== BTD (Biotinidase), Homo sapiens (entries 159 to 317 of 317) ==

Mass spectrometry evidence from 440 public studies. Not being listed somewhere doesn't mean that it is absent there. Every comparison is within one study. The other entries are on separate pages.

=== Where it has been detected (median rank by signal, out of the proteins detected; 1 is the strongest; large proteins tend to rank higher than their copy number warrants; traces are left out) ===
- Merkel cell carcinoma xenograft tumor (Homo sapiens with Mus musculus)	#7200 of 11000 (1 study)

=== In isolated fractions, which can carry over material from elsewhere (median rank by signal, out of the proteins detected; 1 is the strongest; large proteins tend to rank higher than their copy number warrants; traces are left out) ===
- primary NK cells, extracellular vesicles	#160 of 1700 (1 study)
- 1411H cells, culture medium	#120 of 990 (1 study)
- Capan-2 cells, culture medium	#96 of 560 (1 study)
- cerebrospinal fluid, depleted of abundant proteins	#110 of 750 (3 studies, 95 to 160)
- blood serum, depleted of abundant proteins	#110 of 740 (9 studies, middle half 90 to 150)
- blood plasma, depleted of abundant proteins (Homo sapiens with Salmonella enterica)	#85 of 350 (1 study)
- blood plasma, depleted of abundant proteins	#120 of 660 (21 studies, middle half 96 to 130)
- urine, extracellular vesicles	#220 of 2200 (4 studies, 150 to 230)
- mesenchymal stromal cells, extracellular vesicles	#230 of 2200 (1 study)
- adipocytes, culture medium	#200 of 1600 (1 study)
- endometrial stromal cells, culture medium	#120 of 620 (1 study)
- A549 cells, culture medium	#280 of 2900 (2 studies, 210 to 340)
- aqueous humor, depleted of abundant proteins	#120 of 530 (1 study)
- amniotic fluid, depleted of abundant proteins (Homo sapiens with Human cytomegalovirus)	#170 of 960 (1 study)
- MIA PaCa-2 cells, culture medium	#290 of 2500 (3 studies, 82 to 470)
- blood, depleted of abundant proteins	#190 of 1100 (1 study)
- MHCC97L cells, culture medium	#210 of 1100 (1 study)
- PANC-1 cells, culture medium	#310 of 2000 (2 studies, 93 to 530)
- HCC4018 cells, culture medium	#300 of 1500 (1 study)
- SW480 cells, culture medium	#470 of 3700 (2 studies, 420 to 520)
- cerebrospinal fluid, extracellular vesicles	#310 of 1300 (1 study)
- WI-26 fibroblasts, culture medium	#390 of 2000 (1 study)
- SUIT-2 cells, culture medium	#390 of 1900 (1 study)
- amniotic fluid, extracellular vesicles	#590 of 4100 (2 studies, 480 to 700)
- MDA-MB-231 cells, culture medium	#490 of 2700 (3 studies, 460 to 790)
- iPSC-derived cardiomyocytes, culture medium	#380 of 1500 (1 study)
- HEK293 cells, culture medium	#430 of 1900 (2 studies, 260 to 600)
- colorectal cancer organoids, culture medium	#620 of 3700 (1 study)
- AsPC-1 cells, culture medium	#380 of 1300 (1 study)
- metastatic melanoma tissue, extracellular vesicles	#820 of 6000 (1 study)
- ASC52telo cells, extracellular vesicles	#670 of 3700 (1 study)
- bronchoalveolar lavage fluid, depleted of abundant proteins	#460 of 1700 (1 study)
- keratinocytes, culture medium	#460 of 1600 (1 study)
- HEK293T cells, culture medium	#460 of 1600 (1 study)
- LS1034 cells, culture medium	#920 of 5700 (1 study)
- glioblastoma cells, culture medium	#600 of 2400 (1 study)
- pancreatic cancer cell lines, culture medium	#700 of 2900 (2 studies, 230 to 1200)
- MCF-7 cells, extracellular vesicles	#590 of 2000 (1 study)
- Man-13 embryonic stem cells, culture medium	#640 of 2300 (1 study)
- cancer-associated fibroblasts, culture medium	#880 of 4100 (1 study)
- HCT116 cells, culture medium	#690 of 2500 (1 study)
- lung cancer cell lines, culture medium	#950 of 4100 (1 study)
- colorectal cancer cell lines, culture medium	#1100 of 4100 (1 study)
- retina, lysis buffer extract	#1200 of 4400 (1 study)

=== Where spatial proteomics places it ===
- endoplasmic reticulum (UniProt gives secreted and extracellular space)	U2OS cells, liver, HEK293 cells, SGBS adipocytes
- nucleus (UniProt gives secreted and extracellular space)	NCI-H1975 cells, NCI-H2009 cells, NCI-H727 cells
- nucleosol (UniProt gives secreted and extracellular space)	HCC827 cells, NCI-H322 cells

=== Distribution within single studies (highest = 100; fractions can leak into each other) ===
- prostate cancer cell lines 100, breast cancer cell lines 67, urinary tract cancer cells 67, skin cancer cell lines 62, down to biliary tract cancer cell lines 20
- MCF7 cells 100, HCC70 cells 77, LCC2 cells 64, BT-549 cells 57, down to SK-BR-3 cells 30
- MDA-MB-157 cells 100, MCF7 cells 95, HCC38 cells 74, HCC1143 cells 72, down to CAL-51 cells 29
- SUM185PE cells 100, BT-549 cells 93, MDA-MB-453 cells 74, HCC1599 cells 65, down to MDA-MB-468 cells 41
- COG-LL-394h cells 100, Kasumi-10 cells 100, TALL-104 cells 91, TMD5 cells 91, down to Jurkat cells 22
- fractions of blood plasma: depleted of abundant proteins 100, whole 21, extracellular vesicles 16

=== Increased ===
- 6 Gy irradiation (48 h) vs untreated, in PBRM1 knockout cells — human 1BR3-hTERT immortalized fibroblasts — 2x (n=2)
- 22Rv1 prostate cancer cells vs benign RWPE-1 cells, both in MEM — human 22Rv1 prostate cancer cells vs human RWPE-1 benign prostate epithelial cells — 2.3x (n=3)
- vemurafenib (24 h) vs untreated — human A375 melanoma cells — 1.7x (n=3)
- riboflavin-deficient vs 1 µM riboflavin medium, 144 h — human A375 melanoma cells — 1.5x (n=5)
- gefitinib (48 h) vs untreated, both with control siRNA — human A431 epidermoid carcinoma cells — 1.4x (n=3)
- bleomycin (60 ug/mL, 72 h) vs DMSO control — human A549 lung adenocarcinoma cells — 1.9x (n=5)
- 4 months after COVID-19 vs acute phase — serum from human adults depleted of abundant proteins — 1.5x (n=16)
- c9+FTLD-TDP vs healthy control — brain tissue from human donors — 1.6x (n=10)
- L37AY40A mutant anastellin (30 µM, 24 h) vs untreated — conditioned basal media from primary human coronary artery smooth muscle cells — 2x (n=3)
- rosiglitazone vs solvent control — adipocytes differentiated in culture from stromal vascular fraction cells of human subcutaneous adipose tissue — 3x (n=7)
- 3D bioreactor vs 2D plate culture, exomeres — conditioned medium of human DiFi colorectal cancer cells — quantified only in Exomere 3D (n=3)
- TXNIP knockout vs non-targeting control — serum-free conditioned medium (secretome) of human DLD1 colorectal cancer cells — 1.4x (n=3)
- chronic heat stress 39 °C for 1 day vs 37 °C, wild type — human HEK293T cells — 1.9x (n=3)
- chronic heat stress 39 °C for 4 days vs 37 °C, wild type — human HEK293T cells — 1.6x (n=3)
- Torin2 (24 h) vs DMSO — human HMC3 microglial cells — 3.6x (n=3)
- replicative senescence vs proliferative cells — human IMR90 lung fibroblasts — quantified only in Senescent (n=4)
- day 7 of neuronal induction vs undifferentiated iPSCs — human iPSC-derived cells carrying doxycycline-inducible NGN2, cultured feeder-free — 1.5x (n=3)
- day 14 of neuronal differentiation vs undifferentiated iPSCs — human KOLF2.1J iPSCs differentiated into neurons in culture — 2.4x (n=5)
- day 9 of differentiation vs day 0 iPSCs — human Ff-I01 iPSCs differentiated into hepatocyte-like cells in 2D culture — 2.1x (n=3)
- day 11 of differentiation vs day 0 iPSCs — human Ff-I01 iPSCs differentiated into hepatocyte-like cells in 2D culture — 2.1x (n=3)
- day 13 of differentiation vs day 0 iPSCs — human Ff-I01 iPSCs differentiated into hepatocyte-like cells in 2D culture — 2.1x (n=3)
- day 17 of differentiation vs day 0 iPSCs — human Ff-I01 iPSCs differentiated into hepatocyte-like cells in 2D culture — 2.8x (n=2)
- day 21 of differentiation vs day 0 iPSCs — human Ff-I01 iPSCs differentiated into hepatocyte-like cells in 2D culture — 2x (n=3)
- apical-out suspension culture vs Matrigel culture, both in differentiation medium for 6 days — human jejunal enteroids derived from adult stem cells — 21x (n=4)
- TGF-β1 (96 h) vs untreated — culture medium of human kidney PDGFRβ+ mesenchymal cells — 1.8x (n=3)
- lymphocyte-rich hepatocellular carcinoma vs adjacent normal tissue — formalin-fixed paraffin-embedded liver tissue from patients with hepatocellular carcinoma — 4x (n=13)
- LNCaP prostate cancer cells vs benign RWPE-1 cells, both in MEM — human LNCaP prostate cancer cells vs human RWPE-1 benign prostate epithelial cells — 2.6x (n=3)
- STARD7 shRNA knockdown vs control shRNA — human MCF7 breast cancer cells — 2.1x (n=3)
- long-term estrogen-deprived (LTED) vs parental, both serum-starved and unstimulated — human MCF7 breast cancer cells — 2.1x (n=3)
- tamoxifen-resistant (TAMR) vs parental, both serum-starved and unstimulated — human MCF7 breast cancer cells — 1.5x (n=3)
- palbociclib (7 days) vs DMSO, in serum-containing medium — human MDA-MB-231 breast cancer cells — 1.3x (n=2)
- E14 (1 µM, 18 h) vs DMSO — human MM.1S multiple myeloma cells — 1.7x (n=4)
- RMC-7977 (24 h) vs DMSO — human PANC-1 pancreatic cancer cells — 1.6x (n=3)
- RMC-7977 (168 h) vs DMSO — human PANC-1 pancreatic cancer cells — 5x (n=3)
- PC3 prostate cancer cells vs benign RWPE-1 cells, both in MEM — human PC3 prostate cancer cells vs human RWPE-1 benign prostate epithelial cells — 2.1x (n=3)
- day 3 vs day 0 of neuronal induction, 2D culture — human ReNcell neural stem cells differentiated into neurons — 1.9x (n=2)
- day 8 vs day 0 of neuronal induction, 2D culture — human ReNcell neural stem cells differentiated into neurons — 2.7x (n=2)
- day 18 vs day 0 of neuronal induction, 2D culture — human ReNcell neural stem cells differentiated into neurons — 2.3x (n=2)
- day 8 vs day 0 of neuronal induction, 3D culture — human ReNcell neural stem cells differentiated into neurons — 2.6x (n=2)
- day 18 vs day 0 of neuronal induction, 3D culture — human ReNcell neural stem cells differentiated into neurons — 2.6x (n=2)
- miR-143 mimic vs scrambled control miRNA — primary human retinal endothelial cells — 2.4x (n=4)
- differentiation for 10 days vs undifferentiated, wild type — human SH-SY5Y neuroblastoma cells — 1.7x (n=3)
- early-onset Alzheimer's disease vs age-matched cognitively unimpaired younger controls — post-mortem middle temporal lobe grey matter from human donors — 1.6x (n=11)
- 2% DMSO vs N2B27 medium without DMSO — human naive pluripotent stem cells differentiated in 2D culture toward trophectoderm — 3.8x
- temozolomide for 6 days vs untreated — human U251 glioblastoma cells under continuous temozolomide treatment — 2.3x (n=5)
- temozolomide for 10 days vs untreated — human U251 glioblastoma cells under continuous temozolomide treatment — 2.2x (n=5)
- temozolomide for 13 days vs untreated — human U251 glioblastoma cells under continuous temozolomide treatment — 1.7x (n=5)
- reconditioning with whole blood vs decellularized — tissue-engineered human veins — 3.4x (n=15)

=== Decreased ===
- EBV infection (2 days) vs uninfected — primary B cells isolated from human peripheral blood and cultured — 2.9x (n=3)
- EBV infection (4 days) vs uninfected — primary B cells isolated from human peripheral blood and cultured — 4.1x (n=3)
- EBV infection (7 days) vs uninfected — primary B cells isolated from human peripheral blood and cultured — 4x (n=3)
- EBV infection (14 days) vs uninfected — primary B cells isolated from human peripheral blood and cultured — 2x (n=3)
- EBV infection (28 days) vs uninfected — primary B cells isolated from human peripheral blood and cultured — 2.3x (n=3)
- rare dermatological genetic disease patients vs control patients — blood plasma from adult human patients with a rare dermatological genetic disease vs blood plasma from adult human control patients — 1.7x (n=5)
- chronic antibody-mediated rejection vs stable kidney transplant recipients — blood plasma of adult humans — 2.2x (n=19)
- COVID-19 patients vs healthy controls — high-abundance-protein-depleted serum from adult humans — 1.3x (n=7)
- ARDS vs healthy controls — serum from human adults — 1.7x (n=5)
- CHIR99021 vs untreated — concentrated conditioned medium of human bone marrow-derived multipotent stromal cells cultured in serum-free medium — 1.7x (n=4)
- CHIR99021 plus IFN-gamma vs untreated — concentrated conditioned medium of human bone marrow-derived multipotent stromal cells cultured in serum-free medium — 1.9x (n=4)
- triple-negative breast tumor vs matched adjacent non-tumor tissue — surgically resected breast tissue from patients with triple-negative breast cancer — 4.2x (n=9)
- colorectal cancer tumor vs adjacent normal tissue — colon tissue from colorectal cancer patients — 1.7x (n=45)
- differentiated cells vs stem cells — differentiated epithelial cells of human colon organoids grown in vitro vs stem cells of human colon organoids grown in vitro — 3.6x (n=3)
- goblet cells vs stem cells — goblet cells of human colon organoids grown in vitro vs stem cells of human colon organoids grown in vitro — 3.4x (n=3)
- leakage vs no leakage on postoperative day 2 — postoperative abdominal drain fluid of patients after gastrointestinal surgery, postoperative day 2 — 2.2x (n=14)
- leakage vs no leakage on postoperative day 4 — postoperative abdominal drain fluid of patients after gastrointestinal surgery, postoperative day 4 — 3.3x (n=8)
- COX6B1 knockout vs wild type — human HEK293 cells — quantified only in Wild type (n=3)
- hypoxia (1% O2, 1 week) vs normoxia (21% O2) — human HEK293 wild-type cells — 1.6x (n=3)
- 10 µM tebufenpyrad vs DMSO solvent control, 8 h — culture medium of differentiated human HepaRG cells — 3.3x (n=3)
- 10 µM tebufenpyrad vs DMSO solvent control, 24 h — culture medium of differentiated human HepaRG cells — 5.8x (n=3)
- NCGC-6782 (1 µM, 24 h) vs DMSO — human HT-1080 cells — 2.5x (n=4)
- Ngn2-induced neurons (18 days) vs hiPSCs — human hiPSC-derived Ngn2-induced neurons vs human hiPSCs — 11x (n=2)
- day 1 vs day 0 of neuronal differentiation — H9 human embryonic stem cells differentiating into induced neurons by NGN2 induction — 1.3x (n=2)
- day 4 vs day 0 of neuronal differentiation — H9 human embryonic stem cells differentiating into induced neurons by NGN2 induction — 1.3x (n=2)
- day 12 vs day 0 of neuronal differentiation — H9 human embryonic stem cells differentiating into induced neurons by NGN2 induction — 1.3x (n=2)
- iPSC 201B7 vs parental dermal fibroblasts — human induced pluripotent stem cells 201B7 vs human dermal fibroblasts HDF1388 in culture — 1.5x (n=3)
- HSV-1 (MOI 1, 5 days) vs mock infection — human iPSC-derived (KOLF2.1J) neurons differentiated for 21 days — quantified only in mock 5 d (n=3)
- erdafitinib-resistant vs parental — human JMSU1 bladder cancer cells — 2.4x (n=3)
- hepatocellular carcinoma tumor vs adjacent non-tumor tissue — liver tissue from patients with hepatocellular carcinoma — 1.8x (n=124)
- lung tumor vs normal tumor-adjacent tissue — lung tissue of non-small cell lung cancer patients — 1.7x (n=25)
- large cell neuroendocrine carcinoma vs adenocarcinoma — early-stage non-small cell lung cancer tumours — 1.4x (n=10)
- TGF-β1 vs untreated — human LX-2 hepatic stellate cell line lysates — 1.8x (n=6)
- co-culture with neural progenitor cells vs spheroids alone — human MCF-7 breast cancer cells FACS-sorted from 3D spheroids — 1.4x (n=4)
- palbociclib (7 days) vs DMSO — serum-free culture medium of human MDA-MB-231 breast cancer cells — 1.8x (n=3)
- WEHI-092 (6 h) vs DMSO — human MDA-MB-231 breast cancer cells — 1.7x (n=5)
- sotorasib plus JWJ-01-306 vs sotorasib alone (5 days) — human pancreatic ductal adenocarcinoma cells — 1.6x (n=3)
- 48 h after enzymatic dissociation vs undissociated monolayer — human induced pluripotent stem cell-derived retinal pigment epithelium monolayers — 1.7x (n=3)
- 10 µM TBBPA vs DMSO (4 days) — in vitro differentiated human SGBS adipocytes — 1.9x (n=4)
- 10 µM TBBPA vs DMSO (8 days) — in vitro differentiated human SGBS adipocytes — 1.7x (n=4)
- 10 µM TCBPA vs DMSO (8 days) — in vitro differentiated human SGBS adipocytes — 1.5x (n=4)
- long-term endurance training vs untrained, in men — vastus lateralis skeletal muscle of adult men — 1.4x (n=9)
- CDS2 knockout vs control sgRNA — human SK-MEL-2 melanoma cells — 2x (n=4)
- 32 °C vs 37 °C in non-silencing control cells — human U-2 OS osteosarcoma cells — quantified only in control 37 °C (n=4)
- Bardoxolone vs DMSO — human U2OS cells — 1.5x (n=4)
- CKD stage 5 vs healthy controls — urine of adult people — 1.9x (n=6)
- CKD stage 5 vs CKD stage 1 — urine of adult people — 2.4x (n=9)

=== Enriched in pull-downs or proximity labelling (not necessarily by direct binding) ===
- biotinylated glycoproteins vs non-biotinylated background, parental cells — culture medium of human 293T cells — 16x (n=4)
- biotinylated glycoproteins vs non-biotinylated background, TECPR2 mutant cells — culture medium of human 293T cells — 32x (n=4)

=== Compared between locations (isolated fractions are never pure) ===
- late vs early endosomes, infected without amphotericin B — Homo sapiens A549 cells — 2.1x higher (n=3)
- extracellular vesicles vs neat plasma — Homo sapiens blood plasma — 2.4x lower (n=2, technical repeats)
- extracellular vesicles vs input CSF — Homo sapiens cerebrospinal fluid — 2.8x lower (n=2, technical repeats)
- supermeres vs extracellular vesicle pellet, 2D culture — conditioned medium of human DiFi colorectal cancer cells — quantified only in Supermere 2D (n=3)
- supermeres vs extracellular vesicle pellet, 3D culture — conditioned medium of human DiFi colorectal cancer cells — 11x higher (n=3)
- hepatic stellate cells vs hepatocytes — Homo sapiens — 8.1x lower (n=3)
- liver sinusoidal endothelial cells vs hepatocytes — Homo sapiens — 12x lower (n=3)
- visceral vs subcutaneous adipose tissue — Homo sapiens — 1.6x lower (n=32)